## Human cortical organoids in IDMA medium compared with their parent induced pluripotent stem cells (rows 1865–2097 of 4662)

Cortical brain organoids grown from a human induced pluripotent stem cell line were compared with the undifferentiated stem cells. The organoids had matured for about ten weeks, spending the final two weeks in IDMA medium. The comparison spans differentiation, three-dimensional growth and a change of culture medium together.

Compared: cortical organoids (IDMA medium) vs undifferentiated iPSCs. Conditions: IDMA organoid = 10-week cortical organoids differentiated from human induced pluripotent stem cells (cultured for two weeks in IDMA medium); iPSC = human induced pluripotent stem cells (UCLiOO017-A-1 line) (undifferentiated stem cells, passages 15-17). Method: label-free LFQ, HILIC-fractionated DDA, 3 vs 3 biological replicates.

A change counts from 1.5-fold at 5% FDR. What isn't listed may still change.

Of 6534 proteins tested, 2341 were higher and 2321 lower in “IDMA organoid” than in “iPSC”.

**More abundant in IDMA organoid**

| gene name | protein name | fold | q |
| --- | --- | --- | --- |
| BCS1L | Mitochondrial chaperone BCS1 | 4.2x | 6e-05 |
| ST7 | Suppressor of tumorigenicity 7 protein | 4.2x | 0.009 |
| SLC44A2 | Choline transporter-like protein 2 | 4.2x | 0.0001 |
| MYEF2 | Myelin expression factor 2 | 4.2x | 5e-05 |
| HRAS | GTPase HRas | 4.2x | 0.001 |
| SH3BGRL3 | SH3 domain-binding glutamic acid-rich-like protein 3 | 4.2x | 6e-05 |
| SH3GLB2 | Endophilin-B2 | 4.1x | 3e-05 |
| GSK3A | Glycogen synthase kinase-3 alpha | 4.1x | 1e-05 |
| ATP6V0A1 | V-type proton ATPase 116 kDa subunit a 1 | 4.1x | 1e-05 |
| KIF3A | Kinesin-like protein KIF3A | 4.1x | 5e-05 |
| SCCPDH | Saccharopine dehydrogenase-like oxidoreductase | 4.1x | 2e-05 |
| PIP4K2B | Phosphatidylinositol 5-phosphate 4-kinase type-2 beta | 4.1x | 1e-05 |
| MAPK3 | Mitogen-activated protein kinase 3 | 4.1x | 0.0003 |
| CMAS | N-acylneuraminate cytidylyltransferase | 4.1x | 0.0003 |
| GRB2 | Growth factor receptor-bound protein 2 | 4.1x | 1e-05 |
| DLGAP4 | Disks large-associated protein 4 | 4.1x | 4e-05 |
| PPP2R5E | Serine/threonine-protein phosphatase 2A 56 kDa regulatory subunit epsilon isoform | 4.1x | 0.001 |
| BNIP3L | BCL2/adenovirus E1B 19 kDa protein-interacting protein 3-like | 4.1x | 0.0007 |
| EHD1 | EH domain-containing protein 1 | 4.1x | 1e-05 |
| NDUFA8 | NADH dehydrogenase [ubiquinone] 1 alpha subcomplex subunit 8 | 4.1x | 5e-05 |
| RAB5C | Ras-related protein Rab-5C | 4.1x | 4e-05 |
| ARHGAP32 | Rho GTPase-activating protein 32 | 4.1x | 7e-05 |
| ABLIM1 | Actin-binding LIM protein 1 | 4.1x | 0.0001 |
| INPP5A | Inositol polyphosphate-5-phosphatase A | 4.1x | 0.0003 |
| TUBA1B | Tubulin alpha-1B chain | 4.1x | 5e-06 |
| RELA | Transcription factor p65 | 4x | 0.0001 |
| RABGGTA | Geranylgeranyl transferase type-2 subunit alpha | 4x | 0.0002 |
| TMEM245 | Transmembrane protein 245 | 4x | 0.003 |
| MT-CO3 | Cytochrome c oxidase subunit 3 | 4x | 0.0002 |
| RABGEF1 | Rab5 GDP/GTP exchange factor | 4x | 5e-05 |
| ARPC4 | Actin-related protein 2/3 complex subunit 4 | 4x | 8e-06 |
| TMEM70 | Transmembrane protein 70, mitochondrial | 4x | 0.0002 |
| HSPE1-MOB4 | 10 kDa heat shock protein, mitochondrial | 4x | 0.0002 |
| GPHN | Gephyrin | 4x | 2e-05 |
| ACTR2 | Actin-related protein 2 | 4x | 4e-05 |
| FAHD1 | Oxaloacetate tautomerase FAHD1, mitochondrial | 4x | 0.01 |
| AP2M1 | AP-2 complex subunit mu | 4x | 3e-05 |
| APMAP | Adipocyte plasma membrane-associated protein | 4x | 6e-05 |
| PTPRD | Receptor-type tyrosine-protein phosphatase delta | 4x | 0.05 |
| GAA | Lysosomal alpha-glucosidase | 4x | 2e-05 |
| KIF2A | Kinesin-like protein KIF2A | 4x | 1e-05 |
| PPP1R9A | Neurabin-1 | 4x | 0.0002 |
| GNS | N-acetylglucosamine-6-sulfatase | 4x | 3e-05 |
| MTPN | Myotrophin | 4x | 0.0003 |
| DNPH1 | 5-hydroxymethyl-dUMP N-hydrolase | 3.9x | 7e-05 |
| HINT1 | Adenosine 5'-monophosphoramidase HINT1 | 3.9x | 3e-05 |
| AP1M1 | AP-1 complex subunit mu-1 | 3.9x | 5e-05 |
| NDUFB7 | NADH dehydrogenase [ubiquinone] 1 beta subcomplex subunit 7 | 3.9x | 0.0002 |
| ZSCAN18 | Zinc finger and SCAN domain-containing protein 18 | 3.9x | 0.0001 |
| PRUNE1 | Exopolyphosphatase PRUNE1 | 3.9x | 7e-05 |
| RALGAPA1 | Ral GTPase-activating protein subunit alpha-1 | 3.9x | 0.008 |
| DLG5 | Disks large homolog 5 | 3.9x | 0.0005 |
| HOMER1 | Homer protein homolog 1 | 3.9x | 1e-05 |
| ARHGEF7 | Rho guanine nucleotide exchange factor 7 | 3.9x | 9e-06 |
| YWHAG | 14-3-3 protein gamma | 3.9x | 0.0002 |
| TMEM30A | Cell cycle control protein 50A | 3.9x | 0.0002 |
| QDPR | Dihydropteridine reductase | 3.9x | 0.0001 |
| TRAPPC9 | Trafficking protein particle complex subunit 9 | 3.9x | 0.0005 |

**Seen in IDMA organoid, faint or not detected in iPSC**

| gene name | name | replicates detected |
| --- | --- | --- |
| IDUA | Alpha-L-iduronidase | 3/3 |
| NOL4 | Nucleolar protein 4 | 3/3 |
| CPNE5 | Copine-5 | 3/3 |
| PRMT2 | Protein arginine N-methyltransferase 2 | 3/3 |
| FJX1 | Four-jointed box protein 1 | 3/3 |
| VASH1 | Tubulinyl-Tyr carboxypeptidase 1 | 3/3 |
| SLC2A13 | Proton myo-inositol cotransporter | 3/3 |
| SEZ6 | Seizure protein 6 homolog | 3/3 |
| METRNL | Meteorin-like protein | 3/3 |
| DKK3 | Dickkopf-related protein 3 | 3/3 |
| ANKIB1 | Ankyrin repeat and IBR domain-containing protein 1 | 3/3 |
| MT-ND4 | NADH-ubiquinone oxidoreductase chain 4 | 3/3 |
| GRAMD4 | GRAM domain-containing protein 4 | 3/3 |
| GNG7 | Guanine nucleotide-binding protein G(I)/G(S)/G(O) subunit gamma-7 | 3/3 |
| SHC3 | SHC-transforming protein 3 | 3/3 |
| PTGR3 | Prostaglandin reductase 3 | 3/3 |
| THRA | Thyroid hormone receptor alpha | 3/3 |
| CACNA2D3 | Voltage-dependent calcium channel subunit alpha-2/delta-3 | 3/3 |
| GET1 | Guided entry of tail-anchored proteins factor 1 | 3/3 |
| ADCY1 | Adenylate cyclase type 1 | 3/3 |
| VPS9D1 | VPS9 domain-containing protein 1 | 3/3 |
| REM2 | GTP-binding protein REM 2 | 3/3 |
| STS | Steryl-sulfatase | 3/3 |
| MROH1 | Maestro heat-like repeat-containing protein family member 1 | 3/3 |
| SEZ6L | Seizure 6-like protein | 3/3 |
| FBXW9 | F-box/WD repeat-containing protein 9 | 3/3 |
| DNER | Delta and Notch-like epidermal growth factor-related receptor | 3/3 |
| ANKS1B | Ankyrin repeat and sterile alpha motif domain-containing protein 1B | 3/3 |
| EPDR1 | Mammalian ependymin-related protein 1 | 3/3 |
| GPC6 | Glypican-6 | 3/3 |
| ARL6 | ADP-ribosylation factor-like protein 6 | 3/3 |
| CAB39L | Calcium-binding protein 39-like | 3/3 |
| TK2 | Thymidine kinase 2, mitochondrial | 3/3 |
| LMO3 | LIM domain only protein 3 | 3/3 |
| NEUROD2 | Neurogenic differentiation factor 2 | 3/3 |
| HCN4 | Potassium/sodium hyperpolarization-activated cyclic nucleotide-gated channel 4 | 3/3 |
| MANEAL | Glycoprotein endo-alpha-1,2-mannosidase-like protein | 3/3 |
| BCKDHB | 2-oxoisovalerate dehydrogenase subunit beta, mitochondrial | 3/3 |
| EPHA3 | Ephrin type-A receptor 3 | 3/3 |
| DACT3 | Dapper homolog 3 | 3/3 |
| FMN2 | Formin-2 | 3/3 |
| GABRG2 | Gamma-aminobutyric acid receptor subunit gamma-2 | 3/3 |
| DCTN6 | Dynactin subunit 6 | 3/3 |
| PCDHA2 | Protocadherin alpha-2 | 3/3 |
| FSTL5 | Follistatin-related protein 5 | 3/3 |
| SLC25A14 | Brain mitochondrial carrier protein 1 | 3/3 |
| FGF12 | Fibroblast growth factor 12 | 3/3 |
| CCDC92 | Coiled-coil domain-containing protein 92 | 3/3 |
| CACNA1E | Voltage-dependent R-type calcium channel subunit alpha-1E | 3/3 |
| APBA2 | Amyloid-beta A4 precursor protein-binding family A member 2 | 3/3 |
| FRY | Protein furry homolog | 3/3 |
| SRP19 | Signal recognition particle 19 kDa protein | 3/3 |
| AKAP7 | A-kinase anchor protein 7 isoforms alpha and beta | 3/3 |
| PLCH2 | 1-phosphatidylinositol 4,5-bisphosphate phosphodiesterase eta-2 | 3/3 |
| ZER1 | Protein zer-1 homolog | 3/3 |
| SLC25A36 | Solute carrier family 25 member 36 | 3/3 |
| SLC41A3 | Solute carrier family 41 member 3 | 3/3 |
| MAP2K5 | Dual specificity mitogen-activated protein kinase kinase 5 | 3/3 |

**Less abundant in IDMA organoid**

| gene | protein | fold | q |
| --- | --- | --- | --- |
| AMFR | E3 ubiquitin-protein ligase AMFR | 4.4x | 0.0001 |
| MRE11 | Double-strand break repair protein MRE11 | 4.4x | 3e-05 |
| PDCL3 | Phosducin-like protein 3 | 4.4x | 4e-05 |
| DUT | Deoxyuridine 5'-triphosphate nucleotidohydrolase, mitochondrial | 4.3x | 0.0001 |
| RPS27 | Small ribosomal subunit protein eS27 | 4.3x | 2e-05 |
| MSH2 | DNA mismatch repair protein Msh2 | 4.3x | 3e-06 |
| ARMT1 | Damage-control phosphatase ARMT1 | 4.3x | 0.003 |
| RFC3 | Replication factor C subunit 3 | 4.3x | 2e-05 |
| VPS4B | Vacuolar protein sorting-associated protein 4B | 4.3x | 2e-05 |
| MSH6 | DNA mismatch repair protein Msh6 | 4.3x | 3e-06 |
| DPF2 | Zinc finger protein ubi-d4 | 4.3x | 2e-05 |
| SDE2 | Splicing regulator SDE2 | 4.3x | 0.006 |
| RRP8 | Ribosomal RNA-processing protein 8 | 4.3x | 0.001 |
| SPTLC1 | Serine palmitoyltransferase 1 | 4.3x | 3e-05 |
| PAPOLA | Poly(A) polymerase alpha | 4.3x | 6e-05 |
| ALG13 | UDP-N-acetylglucosamine transferase subunit ALG13 | 4.3x | 0.002 |
| RBM5 | RNA-binding protein 5 | 4.3x | 0.004 |
| ASNS | Asparagine synthetase [glutamine-hydrolyzing] | 4.3x | 7e-06 |
| RHOT2 | Mitochondrial Rho GTPase 2 | 4.3x | 0.0003 |
| TRIM24 | Transcription intermediary factor 1-alpha | 4.3x | 2e-05 |
| UCK2 | Uridine-cytidine kinase 2 | 4.3x | 9e-05 |
| RAD50 | DNA repair protein RAD50 | 4.3x | 7e-06 |
| QTRT2 | Queuine tRNA-ribosyltransferase accessory subunit 2 | 4.3x | 4e-05 |
| EXOSC2 | Exosome complex component RRP4 | 4.2x | 0.001 |
| NELFE | Negative elongation factor E | 4.2x | 0.0001 |
| SAMD4B | Protein Smaug homolog 2 | 4.2x | 0.0001 |
| PRRC2B | Protein PRRC2B | 4.2x | 3e-05 |
| CTDP1 | RNA polymerase II subunit A C-terminal domain phosphatase | 4.2x | 0.0001 |
| ZNF24 | Zinc finger protein 24 | 4.2x | 0.0009 |
| GTF2E2 | Transcription initiation factor IIE subunit beta | 4.2x | 0.0005 |
| WDR43 | WD repeat-containing protein 43 | 4.2x | 0.0006 |
| RIOK1 | Serine/threonine-protein kinase RIO1 | 4.2x | 0.0004 |
| PSME3 | Proteasome activator complex subunit 3 | 4.2x | 6e-06 |
| NRDC | Nardilysin | 4.2x | 4e-05 |
| PHGDH | D-3-phosphoglycerate dehydrogenase | 4.2x | 3e-06 |
| RPAP2 | Putative RNA polymerase II subunit B1 CTD phosphatase RPAP2 | 4.1x | 0.03 |
| MCMBP | Mini-chromosome maintenance complex-binding protein | 4.1x | 7e-05 |
| TRIM25 | E3 ubiquitin/ISG15 ligase TRIM25 | 4.1x | 0.0001 |
| DNASE2 | Deoxyribonuclease-2-alpha | 4.1x | 0.0006 |
| NMRAL1 | NmrA-like family domain-containing protein 1 | 4.1x | 0.001 |
| MAD2L1 | Mitotic spindle assembly checkpoint protein MAD2A | 4.1x | 0.0001 |
| SMG7 | Nonsense-mediated mRNA decay factor SMG7 | 4.1x | 0.0004 |
| PDIA5 | Protein disulfide-isomerase A5 | 4.1x | 0.0004 |
| EMG1 | Ribosomal RNA small subunit methyltransferase NEP1 | 4.1x | 5e-05 |
| MYO1B | Unconventional myosin-Ib | 4.1x | 0.003 |
| FEN1 | Flap endonuclease 1 | 4.1x | 5e-06 |
| SF1 | Splicing factor 1 | 4x | 2e-05 |
| BCL9L | B-cell CLL/lymphoma 9-like protein | 4x | 0.0001 |
| NOP10 | H/ACA ribonucleoprotein complex subunit 3 | 4x | 0.0006 |
| NOL11 | Nucleolar protein 11 | 4x | 0.0002 |
| ARMCX2 | Armadillo repeat-containing X-linked protein 2 | 4x | 0.002 |
| PES1 | Pescadillo homolog | 4x | 5e-05 |
| RFC2 | Replication factor C subunit 2 | 4x | 2e-05 |
| EHMT2 | Histone-lysine N-methyltransferase EHMT2 | 4x | 0.0006 |
| SRBD1 | S1 RNA-binding domain-containing protein 1 | 4x | 0.001 |
| ZNF830 | Zinc finger protein 830 | 4x | 0.0002 |
| NLE1 | Notchless protein homolog 1 | 4x | 3e-05 |
| UGP2 | UTP--glucose-1-phosphate uridylyltransferase | 4x | 6e-06 |

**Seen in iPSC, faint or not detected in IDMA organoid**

| gene | name | replicates detected |
| --- | --- | --- |
| FAM83G | Protein FAM83G | 3/3 |
| SHROOM3 | Protein Shroom3 | 3/3 |
| DTL | Denticleless protein homolog | 3/3 |
| TENT4B | Terminal nucleotidyltransferase 4B | 3/3 |
| PMEL | Melanocyte protein PMEL | 3/3 |
| COL1A1 | Collagen alpha-1(I) chain | 3/3 |
| TIPIN | TIMELESS-interacting protein | 3/3 |
| NBEAL2 | Neurobeachin-like protein 2 | 3/3 |
| LARP1B | La-related protein 1B | 3/3 |
| PSRC1 | Proline/serine-rich coiled-coil protein 1 | 3/3 |
| WDR4 | tRNA (guanine-N(7)-)-methyltransferase non-catalytic subunit WDR4 | 3/3 |
| SLC4A2 | Anion exchange protein 2 | 3/3 |
| MTM1 | Myotubularin | 3/3 |
| ZCCHC9 | Zinc finger CCHC domain-containing protein 9 | 3/3 |
| CHD6 | Chromodomain-helicase-DNA-binding protein 6 | 3/3 |
| OLFML3 | Olfactomedin-like protein 3 | 3/3 |
| CDCA3 | Cell division cycle-associated protein 3 | 3/3 |
| REEP3 | Receptor expression-enhancing protein 3 | 3/3 |
| SPG11 | Spatacsin | 3/3 |
| USP42 | Ubiquitin carboxyl-terminal hydrolase 42 | 3/3 |
| CDK4 | Cyclin-dependent kinase 4 | 3/3 |
| SALL1 | Sal-like protein 1 | 3/3 |
| FHL2 | Four and a half LIM domains protein 2 | 3/3 |
| PRODH | Proline dehydrogenase 1, mitochondrial | 3/3 |
| UBE2B | Ubiquitin-conjugating enzyme E2 B | 3/3 |
| BICRA | BRD4-interacting chromatin-remodeling complex-associated protein | 3/3 |
| SPDL1 | Protein Spindly | 3/3 |
| UBN2 | Ubinuclein-2 | 3/3 |
| MCRS1 | Microspherule protein 1 | 3/3 |
| DUSP11 | RNA/RNP complex-1-interacting phosphatase | 3/3 |
| STK3 | Serine/threonine-protein kinase 3 | 3/3 |
| RAD51 | DNA repair protein RAD51 homolog 1 | 3/3 |
| FAM111B | Serine protease FAM111B | 3/3 |
| SMARCAL1 | SWI/SNF-related matrix-associated actin-dependent regulator of chromatin subfamily A-like protein 1 | 3/3 |
| MYSM1 | Deubiquitinase MYSM1 | 3/3 |
| PRDM14 | PR domain zinc finger protein 14 | 3/3 |
| NAF1 | H/ACA ribonucleoprotein complex non-core subunit NAF1 | 3/3 |
| TASOR2 | Protein TASOR 2 | 3/3 |
| N4BP3 | NEDD4-binding protein 3 | 3/3 |
| PWWP2A | PWWP domain-containing protein 2A | 3/3 |
| TRIM11 | E3 ubiquitin-protein ligase TRIM11 | 3/3 |
| CDK5RAP1 | Mitochondrial tRNA methylthiotransferase CDK5RAP1 | 3/3 |
| SOX3 | Transcription factor SOX-3 | 3/3 |
| POLI | DNA polymerase iota | 3/3 |
| ZSWIM8 | Zinc finger SWIM domain-containing protein 8 | 3/3 |
| ZNF724 | Zinc finger protein 724 | 3/3 |
| HAUS4 | HAUS augmin-like complex subunit 4 | 3/3 |
| ARNT | Aryl hydrocarbon receptor nuclear translocator | 3/3 |
| WASHC2A | WASH complex subunit 2A | 3/3 |
| HAUS5 | HAUS augmin-like complex subunit 5 | 3/3 |
| TONSL | Tonsoku-like protein | 3/3 |
| SLC20A1 | Sodium-dependent phosphate transporter 1 | 3/3 |
| PHF20 | PHD finger protein 20 | 3/3 |
| ZNF93 | Zinc finger protein 93 | 3/3 |
| RAD54B | DNA repair and recombination protein RAD54B | 3/3 |
| NUP42 | Nucleoporin NUP42 | 3/3 |
| ARHGEF5 | Rho guanine nucleotide exchange factor 5 | 3/3 |
| YEATS2 | YEATS domain-containing protein 2 | 3/3 |
| HAPLN3 | Hyaluronan and proteoglycan link protein 3 | 3/3 |